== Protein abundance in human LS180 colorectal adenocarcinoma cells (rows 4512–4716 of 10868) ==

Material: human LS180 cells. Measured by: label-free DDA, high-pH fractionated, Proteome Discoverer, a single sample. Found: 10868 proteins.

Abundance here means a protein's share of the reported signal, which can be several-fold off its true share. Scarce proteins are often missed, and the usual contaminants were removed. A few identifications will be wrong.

symbol	name	amount (ppm)
CAP2	Adenylyl cyclase-associated protein 2	20
ERGIC2	Endoplasmic reticulum-Golgi intermediate compartment protein 2	20
MBD3	Methyl-CpG-binding domain protein 3	20
MYCBP2	E3 ubiquitin-protein ligase MYCBP2	20
IGFBP2	Insulin-like growth factor-binding protein 2	20
RAB5A	Ras-related protein Rab-5A	20
CDK13	Cyclin-dependent kinase 13	20
EPB41L5	Band 4.1-like protein 5	20
PARD6B	Partitioning defective 6 homolog beta	20
NAA16	N-alpha-acetyltransferase 16, NatA auxiliary subunit	20
TRIM72	Tripartite motif-containing protein 72	20
NISCH	Nischarin	20
PCIF1	mRNA (2'-O-methyladenosine-N(6)-)-methyltransferase	20
SP3	Transcription factor Sp3	20
OAS1	2'-5'-oligoadenylate synthase 1	20
ZNF281	Zinc finger protein 281	20
ALG1	Chitobiosyldiphosphodolichol beta-mannosyltransferase	20
NMNAT1	Nicotinamide/nicotinic acid mononucleotide adenylyltransferase 1	20
BCAS3	BCAS3 microtubule associated cell migration factor	20
WDR45B	WD repeat domain phosphoinositide-interacting protein 3	20
ZCCHC3	Zinc finger CCHC domain-containing protein 3	20
RPAP2	Putative RNA polymerase II subunit B1 CTD phosphatase RPAP2	20
TSSC4	U5 small nuclear ribonucleoprotein TSSC4	20
SULT1A1	Sulfotransferase 1A1	20
KDM4A	Lysine-specific demethylase 4A	20
ZCCHC9	Zinc finger CCHC domain-containing protein 9	20
RTF2	Replication termination factor 2	20
RAB9A	Ras-related protein Rab-9A	20
HPS3	BLOC-2 complex member HPS3	20
GOLGA7	Golgin subfamily A member 7	20
S100PBP	S100P-binding protein	20
DHPS	Deoxyhypusine synthase	20
UBE2T	Ubiquitin-conjugating enzyme E2 T	20
SLC4A2	Anion exchange protein 2	20
CRLF3	Cytokine receptor-like factor 3	20
KLF16	Krueppel-like factor 16	20
GTF2H1	General transcription factor IIH subunit 1	20
PIP4P1	Type 1 phosphatidylinositol 4,5-bisphosphate 4-phosphatase	20
WARS2	Tryptophan--tRNA ligase, mitochondrial	20
TRPM4	Transient receptor potential cation channel subfamily M member 4	20
MYO5A	Unconventional myosin-Va	20
COQ3	Ubiquinone biosynthesis O-methyltransferase, mitochondrial	20
MTMR3	Phosphatidylinositol-3,5-bisphosphate 3-phosphatase MTMR3	20
PARP9	Protein mono-ADP-ribosyltransferase PARP9	20
DNAJC5	DnaJ homolog subfamily C member 5	20
PRKACA	cAMP-dependent protein kinase catalytic subunit alpha	20
EHF	ETS homologous factor	20
MYADM	Myeloid-associated differentiation marker	20
GATA3	Trans-acting T-cell-specific transcription factor GATA-3	20
PUS7L	Pseudouridylate synthase PUS7L	20
PEX5	Peroxisomal targeting signal 1 receptor	20
ADAM17	Disintegrin and metalloproteinase domain-containing protein 17	20
CCNK	Cyclin-K	20
GFM2	Ribosome-releasing factor 2, mitochondrial	20
MED27	Mediator of RNA polymerase II transcription subunit 27	20
PYROXD1	Pyridine nucleotide-disulfide oxidoreductase domain-containing protein 1	20
MPDZ	Multiple PDZ domain protein	20
RASA3	Ras GTPase-activating protein 3	20
HLA-E	HLA class I histocompatibility antigen, alpha chain E	20
ZNF330	Zinc finger protein 330	20
PPP1R9A	Neurabin-1	20
RPL36AL	Ribosomal protein eL42-like	20
FTL	Ferritin light chain	20
ATP6V1F	V-type proton ATPase subunit F	20
BLTP2	Bridge-like lipid transfer protein family member 2	20
SEL1L3	Protein sel-1 homolog 3	20
LHPP	Phospholysine phosphohistidine inorganic pyrophosphate phosphatase	20
CES3	Carboxylesterase 3	20
UST	Uronyl 2-sulfotransferase	20
WDR59	GATOR2 complex protein WDR59	20
PQBP1	Polyglutamine-binding protein 1	20
PIK3R2	Phosphatidylinositol 3-kinase regulatory subunit beta	20
SMARCAD1	SWI/SNF-related matrix-associated actin-dependent regulator of chromatin subfamily A containing DEAD/H box 1	20
FMNL2	Formin-like protein 2	20
SLU7	Pre-mRNA-splicing factor SLU7	20
USP54	Ubiquitin carboxyl-terminal hydrolase 54	20
SLC12A7	Solute carrier family 12 member 7	20
PRCC	Proline-rich protein PRCC	20
JAGN1	Protein jagunal homolog 1	20
MAP3K4	Mitogen-activated protein kinase kinase kinase 4	20
ZFYVE26	Zinc finger FYVE domain-containing protein 26	20
UTP23	rRNA-processing protein UTP23 homolog	20
TFDP1	Transcription factor Dp-1	20
PFKFB3	6-phosphofructo-2-kinase/fructose-2,6-bisphosphatase 3	20
LPIN1	Phosphatidate phosphatase LPIN1	20
RRP36	Ribosomal RNA processing protein 36 homolog	20
NFKBIL1	NF-kappa-B inhibitor-like protein 1	20
RPS19BP1	Active regulator of SIRT1	20
TRAPPC13	Trafficking protein particle complex subunit 13	20
TSTD1	Thiosulfate:glutathione sulfurtransferase	20
PARP2	Poly [ADP-ribose] polymerase 2	20
RAB11FIP5	Rab11 family-interacting protein 5	20
TMEM11	Transmembrane protein 11, mitochondrial	20
ANK2	Ankyrin-2	20
VTI1A	Vesicle transport through interaction with t-SNAREs homolog 1A	19
POGLUT1	Protein O-glucosyltransferase 1	19
PDCL3	Phosducin-like protein 3	19
MAP7D1	MAP7 domain-containing protein 1	19
COBL	Protein cordon-bleu	19
CDC42EP4	Cdc42 effector protein 4	19
RIPK2	Receptor-interacting serine/threonine-protein kinase 2	19
STX3	Syntaxin-3	19
HAUS4	HAUS augmin-like complex subunit 4	19
TOP3B	DNA topoisomerase 3-beta-1	19
MRPL35	Large ribosomal subunit protein bL35m	19
CMC2	COX assembly mitochondrial protein 2 homolog	19
ATP6V0A2	V-type proton ATPase 116 kDa subunit a 2	19
EXD2	Exonuclease 3'-5' domain-containing protein 2	19
MOCOS	Molybdenum cofactor sulfurase	19
LENG9	Leukocyte receptor cluster member 9	19
HEPH	Hephaestin	19
PLCG2	1-phosphatidylinositol 4,5-bisphosphate phosphodiesterase gamma-2	19
TAF1	Transcription initiation factor TFIID subunit 1	19
MTM1	Myotubularin	19
ANKRD52	Serine/threonine-protein phosphatase 6 regulatory ankyrin repeat subunit C	19
DHTKD1	2-oxoadipate dehydrogenase complex component E1	19
IREB2	Iron-responsive element-binding protein 2	19
TRIM3	Tripartite motif-containing protein 3	19
WDR37	WD repeat-containing protein 37	19
PLXNB1	Plexin-B1	19
PPIC	Peptidyl-prolyl cis-trans isomerase C	19
KHNYN	Protein KHNYN	19
PTDSS1	Phosphatidylserine synthase 1	19
PXK	PX domain-containing protein kinase-like protein	19
HSPA13	Heat shock 70 kDa protein 13	19
CLDN7	Claudin-7	19
FRMD8	FERM domain-containing protein 8	19
TRIM32	E3 ubiquitin-protein ligase TRIM32	19
RAVER2	Ribonucleoprotein PTB-binding 2	19
SHOC2	Leucine-rich repeat protein SHOC-2	19
RGS10	Regulator of G-protein signaling 10	19
GATD1	Glutamine amidotransferase-like class 1 domain-containing protein 1	19
TDRKH	Tudor and KH domain-containing protein	19
ANKRD50	Ankyrin repeat domain-containing protein 50	19
EPS8L1	Epidermal growth factor receptor kinase substrate 8-like protein 1	19
SURF2	Surfeit locus protein 2	19
INPP4B	Inositol polyphosphate 4-phosphatase type II	19
L3MBTL3	Lethal(3)malignant brain tumor-like protein 3	19
FBXO7	F-box only protein 7	19
CHAC2	Glutathione-specific gamma-glutamylcyclotransferase 2	19
TOX4	TOX high mobility group box family member 4	19
PCYOX1L	Prenylcysteine oxidase 1-like	19
PHRF1	PHD and RING finger domain-containing protein 1	19
PHF2	Lysine-specific demethylase PHF2	19
RAB43	Ras-related protein Rab-43	19
SPAG1	Sperm-associated antigen 1	19
PMS1	PMS1 protein homolog 1	19
SMARCAL1	SWI/SNF-related matrix-associated actin-dependent regulator of chromatin subfamily A-like protein 1	19
ATP9A	Probable phospholipid-transporting ATPase IIA	19
CAMSAP2	Calmodulin-regulated spectrin-associated protein 2	19
HSPA12A	Heat shock 70 kDa protein 12A	19
CDK16	Cyclin-dependent kinase 16	19
DENND10	DENN domain-containing protein 10	19
LAMA5	Laminin subunit alpha-5	19
ACAD8	Isobutyryl-CoA dehydrogenase, mitochondrial	19
PFDN4	Prefoldin subunit 4	19
MTMR9	Myotubularin-related protein 9	19
PTRHD1	Putative peptidyl-tRNA hydrolase PTRHD1	19
HIRIP3	HIRA-interacting protein 3	19
RNASEH2C	Ribonuclease H2 subunit C	19
ARMC1	Armadillo repeat-containing protein 1	19
DENND4A	C-myc promoter-binding protein	19
KIF20B	Kinesin-like protein KIF20B	19
SELENOS	Selenoprotein S	19
PPP1R18	Phostensin	19
BMP2K	BMP-2-inducible protein kinase	19
RIOX2	Ribosomal oxygenase 2	19
DOK1	Docking protein 1	19
MRPL54	Large ribosomal subunit protein mL54	19
SLC27A3	Long-chain fatty acid transport protein 3	19
MAP3K7	Mitogen-activated protein kinase kinase kinase 7	19
EOGT	EGF domain-specific O-linked N-acetylglucosamine transferase	19
IQSEC1	IQ motif and SEC7 domain-containing protein 1	19
HOMER1	Homer protein homolog 1	19
NCOA2	Nuclear receptor coactivator 2	19
ATF7IP	Activating transcription factor 7-interacting protein 1	19
DYNLT3	Dynein light chain Tctex-type 3	19
RLIG1	RNA ligase 1	19
PAN2	PAN2-PAN3 deadenylation complex catalytic subunit PAN2	19
GTF2E1	General transcription factor IIE subunit 1	19
SPG21	Maspardin	19
MMP14	Matrix metalloproteinase-14	19
NARS2	Asparaginyl-tRNA synthetase	19
SZRD1	SUZ RNA-binding domain-containing	19
SH3D19	SH3 domain-containing protein 19	19
ACOX2	Peroxisomal acyl-coenzyme A oxidase 2	19
RACGAP1	Rac GTPase-activating protein 1	19
PTP4A1	Protein tyrosine phosphatase type IVA 1	19
TAX1BP1	Tax1-binding protein 1	19
DAAM1	Disheveled-associated activator of morphogenesis 1	19
NFIB	Nuclear factor 1 B-type	19
TK2	Thymidine kinase 2, mitochondrial	19
STK25	Serine/threonine-protein kinase 25	19
RASAL2	Ras GTPase-activating protein nGAP	19
ATOX1	Copper transport protein ATOX1	19
RAB33B	Ras-related protein Rab-33B	19
PHACTR4	Phosphatase and actin regulator 4	19
ACTR8	Actin-related protein 8	19
STK32C	Serine/threonine-protein kinase 32C	19
ZNF706	Zinc finger protein 706	19
HSDL1	Inactive hydroxysteroid dehydrogenase-like protein 1	19
ARMCX5	Armadillo repeat-containing X-linked protein 5	19
TIMM29	Mitochondrial import inner membrane translocase subunit Tim29	18
AP5Z1	AP-5 complex subunit zeta-1	18
USP11	Ubiquitin carboxyl-terminal hydrolase 11	18